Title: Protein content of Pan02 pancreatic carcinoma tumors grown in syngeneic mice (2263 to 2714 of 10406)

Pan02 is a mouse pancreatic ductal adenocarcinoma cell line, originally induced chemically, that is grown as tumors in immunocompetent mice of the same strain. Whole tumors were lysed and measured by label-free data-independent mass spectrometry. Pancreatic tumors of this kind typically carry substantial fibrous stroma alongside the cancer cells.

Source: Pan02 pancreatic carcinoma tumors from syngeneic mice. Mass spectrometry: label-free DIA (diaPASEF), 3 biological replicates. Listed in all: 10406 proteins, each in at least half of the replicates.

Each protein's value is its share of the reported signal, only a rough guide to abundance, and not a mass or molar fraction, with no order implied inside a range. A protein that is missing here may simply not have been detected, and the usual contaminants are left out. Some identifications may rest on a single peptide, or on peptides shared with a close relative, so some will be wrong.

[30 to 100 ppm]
Aak1 [Q3UHJ0]
Aarsd1 [Q3THG9]
Abcc1 [O35379]
Acaca [Q5SWU9]
Ace [P09470]
Acot2 [Q9QYR9]
Acox3 [Q9EPL9]
Acp6 [Q8BP40]
Acsl3 [Q9CZW4]
Actr1b [Q8R5C5]
Adam17 [Q9Z0F8]
Adam9 [Q61072]
Add1 [Q9QYC0]
Add3 [Q9QYB5]
Ahr [P30561]
Akr1b7 [P21300]
Akr1e2 [Q9DCT1]
Akt1 [P31750]
Aldh16a1 [Q571I9]
Alg10b [Q3UGP8]
Alg2 [Q9DBE8]
Anapc4 [Q91W96]
Ap1s1 [P61967]
App [P12023]
Appl1 [Q8K3H0]
Arfgap1 [Q9EPJ9]
Arhgef6 [Q8K4I3]
Arhgef7 [Q9ES28]
Arih1 [Q9Z1K5]
Arl2 [Q9D0J4]
Arl6ip1 [Q9JKW0]
Armc1 [Q9D7A8]
Arpin [Q9D0A3]
Arrb2 [Q91YI4]
Asap2 [Q7SIG6]
Atg3 [Q9CPX6]
Atp12a [Q9Z1W8]
Atp6v0a1 [Q9Z1G4]
Atp6v1c1 [Q9Z1G3]
Auh [Q9JLZ3]
Babam1 [Q3UI43]
Baz1b [Q9Z277]
Bclaf1 [Q8K019]
Bid [P70444]
Brpf1 [B2RRD7]
Btf3l4 [Q9CQH7]
Cab39 [Q06138]
Cabs1 [Q8C633]
Camk2g [Q923T9]
Cavin3 [Q91VJ2]
Cbx1 [P83917]
Ccdc22 [Q9JIG7]
Cd276 [Q8VE98]
Cd36 [Q08857]
Cd48 [P18181]
Cdk6 [Q64261]
Cemip2 [Q5FWI3]
Cfi [Q61129]
Chd4 [Q6PDQ2]
Chid1 [Q922Q9]
Chmp1b1 [Q99LU0]
Chmp2a [Q9DB34]
Ckap5 [A2AGT5]
Ckmt2 [Q6P8J7]
Clip2 [Q9Z0H8]
Clpp [O88696]
Clptm1l [Q8BXA5]
Clybl [Q8R4N0]
Cmtm7 [Q9ESD6]
Cnot10 [Q8BH15]
Commd10 [Q8JZY2]
Commd2 [Q8BXC6]
Commd3 [Q63829]
Cops6 [O88545]
Cops7a [Q9CZ04]
Cox20 [Q9D7J4]
Cpsf1 [Q9EPU4]
Cpsf2 [O35218]
Crip2 [Q9DCT8]
Crkl [P47941]
Cryab [P23927]
Cryzl1 [Q921W4]
Csnk1a1 [Q8BK63]
Csnk1d [Q9DC28]
Cst3 [P21460]
Ctsh [P49935]
Cul3 [Q9JLV5]
Cyth1 [Q9QX11]
Cyth4 [Q80YW0]
Czib [Q8BHG2]
Ddah1 [Q9CWS0]
Dennd10 [Q9D8N2]
Derl2 [Q8BNI4]
Dguok [Q9QX60]
Dhrs3 [O88876]
Dhrs7 [Q9CXR1]
Dis3l2 [Q8CI75]
Dkc1 [Q9ESX5]
Dnajc11 [Q5U458]
Dnajc7 [Q9QYI3]
Dnm1 [P39053]
Dock10 [Q8BZN6]
Dock7 [Q8R1A4]
Dpagt1 [P42867]
Dpy19l1 [A6X919]
Drg1 [P32233]
Eci2 [Q9WUR2]
Eef1e1 [Q9D1M4]
Efhd1 [Q9D4J1]
Efl1 [Q8C0D5]
Eif1ax [Q8BMJ3]
Eif2ak4 [Q9QZ05]
Eif4a2 [P10630]
Eif4b [Q8BGD9]
Elmo2 [Q8BHL5]
Elp1 [Q7TT37]
Emilin1 [Q99K41]
Eogt [Q8BYW9]
Epdr1 [Q99M71]
Eps15 [P42567]
Ercc3 [P49135]
Evl [P70429]
Exosc2 [Q8VBV3]
Exosc3 [Q7TQK4]
Faf1 [P54731]
Fam177a1 [Q8BR63]
Fam20b [Q8VCS3]
Fam98a [Q3TJZ6]
Fblim1 [Q71FD7]
Fbn2 [Q61555]
Fbxo22 [Q78JE5]
Fcer1g [P20491]
Fech [P22315]
Fitm2 [P59266]
Fmnl1 [Q9JL26]
Fnbp1 [Q80TY0]
Fzr1 [Q9R1K5]
Gamt [O35969]
Gatd1 [Q8BFQ8]
Gdpd1 [Q9CRY7]
Gfm1 [Q8K0D5]
Gga1 [Q8R0H9]
Git1 [Q68FF6]
Gk [Q64516]
Glyr1 [Q922P9]
Gm2a [Q60648]
Gmfg [Q9ERL7]
Gnpnat1 [Q9JK38]
Gpd1 [P13707]
Gpd1l [Q3ULJ0]
Gpx7 [Q99LJ6]
Grcc10 [O35127]
Grk2 [Q99MK8]
Gspt1 [Q8R050]
Gspt2 [Q149F3]
Gtpbp1 [O08582]
Gtpbp4 [Q99ME9]
H2-Eb1 [P04230]
Hacd3 [Q8K2C9]
Hgsnat [Q3UDW8]
Hibch [Q8QZS1]
Hira [Q61666]
Hkdc1 [Q91W97]
Hmgcl [P38060]
Hsdl1 [Q8BTX9]
Htatip2 [Q9Z2G9]
Htra1 [Q9R118]
Huwe1 [Q7TMY8]
Ifi211 [P0DOV1]
Ifi30 [Q9ESY9]
Ifitm3 [Q9CQW9]
Ift74 [Q8BKE9]
Igbp1 [Q61249]
Igkv5-48 [P01642]
Ik [Q9Z1M8]
Ilkap [Q8R0F6]
Ilvbl [Q8BU33]
Inava [Q7TN12]
Itgal [P24063]
Itih3 [Q61704]
Itpa [Q9D892]
Itpr1 [P11881]
Itpr3 [P70227]
Itsn1 [Q9Z0R4]
Jagn1 [Q5XKN4]
Jak1 [P52332]
Kdm1a [Q6ZQ88]
Kdsr [Q6GV12]
Klc4 [Q9DBS5]
Klrg2 [Q3UM83]
Kpna1 [Q60960]
Krt7 [Q9DCV7]
Larp1 [Q6ZQ58]
Lipa [Q9Z0M5]
Lman2l [P59481]
Lnpk [Q7TQ95]
Lpcat1 [Q3TFD2]
Lrch1 [P62046]
Lrrc40 [Q9CRC8]
Lsm7 [Q9CQQ8]
Ly75 [Q60767]
Lypla2 [Q9WTL7]
Lzic [Q8K3C3]
Man1a2 [P39098]
Maoa [Q64133]
Map4k4 [P97820]
Mapkapk2 [P49138]
Mbnl2 [Q8C181]
Mcpt1 [P11034]
Mcts1 [Q9DB27]
Metap1 [Q8BP48]
Mlkl [Q9D2Y4]
Mms19 [Q9D071]
Mmut [P16332]
Mpeg1 [A1L314]
Mrpl22 [Q8BU88]
Mrpl35 [Q9CQL6]
Mrpl37 [Q921S7]
Mrpl38 [Q8K2M0]
Mrpl41 [Q9CQN7]
Mrpl46 [Q9EQI8]
Mrpl9 [Q99N94]
Mrps27 [Q8BK72]
Mrps34 [Q9JIK9]
Mrps5 [Q99N87]
Mrps6 [P58064]
Mrps9 [Q9D7N3]
Msrb3 [Q8BU85]
Mt-Cyb [P00158]
Mt1 [P02802]
Mt2 [P02798]
Mta3 [Q924K8]
Mtrex [Q9CZU3]
Mvd [Q99JF5]
Mycbp [Q9EQS3]
Mycbp2 [Q7TPH6]
Myo1g [Q5SUA5]
Myo5a [Q99104]
Nab2 [Q61127]
Nagk [Q9QZ08]
Nasp [Q99MD9]
Ncbp1 [Q3UYV9]
Ncf1 [Q09014]
Nck1 [Q99M51]
Nckap1l [Q8K1X4]
Ndufa12 [Q7TMF3]
Ndufa3 [Q9CQ91]
Ndufb1 [P0DN34]
Ndufs6 [P52503]
Nedd8 [P29595]
Nek9 [Q8K1R7]
Nelfb [Q8C4Y3]
Nenf [Q9CQ45]
Nid2 [O88322]
Nif3l1 [Q9EQ80]
Nit1 [Q8VDK1]
Noc3l [Q8VI84]
Npl [Q9DCJ9]
Nqo2 [Q9JI75]
Nrbp1 [Q99J45]
Nt5c2 [Q3V1L4]
Nudt3 [Q9JI46]
Nup107 [Q8BH74]
Nup160 [Q9Z0W3]
Nup214 [Q80U93]
Nup35 [Q8R4R6]
Nup54 [Q8BTS4]
Nup62 [Q63850]
Nxf1 [Q99JX7]
Oaf [Q8QZR4]
Oas1a [P11928]
Opa1 [P58281]
Osbpl9 [A2A8Z1]
P01647, Ig kappa chain V-V region HP 124E1
Pald1 [P70261]
Papola [Q61183]
Papss1 [Q60967]
Pcbd1 [P61458]
Pcyt1b [Q811Q9]
Pdcd11 [Q6NS46]
Pgap1 [Q3UUQ7]
Pigs [Q6PD26]
Pigu [Q8K358]
Pip4k2a [O70172]
Pip4p2 [Q9CZX7]
Pkn1 [P70268]
Plcg1 [Q62077]
Plek [Q9JHK5]
Plpbp [Q9Z2Y8]
Plscr1 [Q9JJ00]
Plscr3 [Q9JIZ9]
Pnpt1 [Q8K1R3]
Pofut2 [Q8VHI3]
Poglut1 [Q8BYB9]
Poglut3 [G5E897]
Polr2c [P97760]
Polr2h [Q923G2]
Ppa2 [Q91VM9]
Ppfibp1 [Q8C8U0]
Ppih [Q9D868]
Ppox [P51175]
Ppp1r12b [Q8BG95]
Ppp1r21 [Q3TDD9]
Ppp1r9b [Q6R891]
Ppp3r1 [Q63810]
Ppp5c [Q60676]
Ppp6c [Q9CQR6]
Prg2 [Q61878]
Prickle1 [Q3U5C7]
Prps2 [Q9CS42]
Prtn3 [Q61096]
Prune1 [Q8BIW1]
Psen1 [P49769]
Psmb7 [P70195]
Psmg2 [Q9EST4]
Ptgr2 [Q8VDQ1]
Ptgr3 [Q8BGC4]
Ptk2 [P34152]
Ptma [P26350]
Ptpn11 [P35235]
Ptpn23 [Q6PB44]
Ptpra [P18052]
Pum3 [Q8BKS9]
Pycard [Q9EPB4]
Rab34 [Q64008]
Rab3d [P35276]
Rabggta [Q9JHK4]
Rai14 [Q9EP71]
Raver1 [Q9CW46]
Rbm12 [Q8R4X3]
Rexo2 [Q9D8S4]
Rfc2 [Q9WUK4]
Rfc4 [Q99J62]
Rheb [Q921J2]
Rida [P52760]
Ripk1 [Q60855]
Rmdn3 [Q3UJU9]
Rnmt [Q9D0L8]
Romo1 [P60603]
Rpf2 [Q9JJ80]
Rpl32-ps [P17932]
Rps6kb2 [Q9Z1M4]
Rragb [Q6NTA4]
Rragd [Q7TT45]
Rrp9 [Q91WM3]
Rrs1 [Q9CYH6]
Sap18 [O55128]
Sardh [Q99LB7]
Scaf8 [Q6DID3]
Scamp4 [Q9JKV5]
Scyl1 [Q9EQC5]
Seh1l [Q8R2U0]
Sel1l [Q9Z2G6]
Selenon [D3Z2R5]
Septin10 [Q8C650]
Serping1 [P97290]
Setd7 [Q8VHL1]
Sh3kbp1 [Q8R550]
Sh3pxd2b [A2AAY5]
Skic8 [Q9ERF3]
Slc12a2 [P55012]
Slc12a7 [Q9WVL3]
Slc1a5 [P51912]
Slc27a4 [Q91VE0]
Slc43a2 [Q8CGA3]
Slk [O54988]
Smad2 [Q62432]
Smarcd2 [Q99JR8]
Smc2 [Q8CG48]
Smc4 [Q8CG47]
Sms [P97355]
Snapin [Q9Z266]
Sntb2 [Q61235]
Snw1 [Q9CSN1]
Soat1 [Q61263]
Sorbs2 [Q3UTJ2]
Spata9 [Q9D9R3]
Spg21 [Q9CQC8]
Srp14 [P16254]
Ssna1 [Q9JJ94]
Stag2 [O35638]
Stam [P70297]
Stat5b [P42232]
Steap3 [Q8CI59]
Stk4 [Q9JI11]
Stx18 [Q8VDS8]
Stx8 [O88983]
Stxbp1 [O08599]
Stxbp2 [Q64324]
Supt5h [O55201]
Supt6h [Q62383]
Sympk [Q80X82]
Syne2 [Q6ZWQ0]
Synj2bp [Q9D6K5]
Taok3 [Q8BYC6]
Tapbpl [Q8VD31]
Tars2 [Q3UQ84]
Tbc1d13 [Q8R3D1]
Tbc1d15 [Q9CXF4]
Tbc1d17 [Q8BYH7]
Tbl1x [Q9QXE7]
Tex264 [E9Q137]
Tgoln1 [Q62313]
Thoc6 [Q5U4D9]
Thumpd1 [Q99J36]
Timm17b [Q9Z0V7]
Timm44 [O35857]
Tm9sf1 [Q9DBU0]
Tmed1 [Q3V009]
Tmem11 [Q8BK08]
Tmem126a [Q9D8Y1]
Tmem63b [Q3TWI9]
Tmem87a [Q8BXN9]
Tmod1 [P49813]
Tmsb10 [Q6ZWY8]
Tmx4 [Q8C0L0]
Tpp1 [O89023]
Tpst2 [O88856]
Tra2b [P62996]
Trappc3 [O55013]
Trex1 [Q91XB0]
Trim25 [Q61510]
Txndc9 [Q9CQ79]
Tyw1 [Q8BJM7]
Uap1 [Q91YN5]
Uba5 [Q8VE47]
Ube3a [O08759]
Uchl3 [Q9JKB1]
Ufl1 [Q8CCJ3]
Unc119b [Q8C4B4]
Unc45a [Q99KD5]
Upp1 [P52624]
Usp39 [Q3TIX9]
Uxs1 [Q91XL3]
Vac14 [Q80WQ2]
Vhl [P40338]
Vkorc1l1 [Q6TEK5]
Vps33a [Q9D2N9]
Wdr11 [Q8K1X1]
Wdr45b [Q9CR39]
Wdr5 [P61965]
Wdr77 [Q99J09]
Xpnpep3 [B7ZMP1]
Xpo5 [Q924C1]
Xpo7 [Q9EPK7]
Xrn2 [Q9DBR1]
Yes1 [Q04736]
Yipf3 [Q3UDR8]
Yme1l1 [O88967]
Zc3hav1 [Q3UPF5]
Znfx1 [Q8R151]
Zpr1 [Q62384]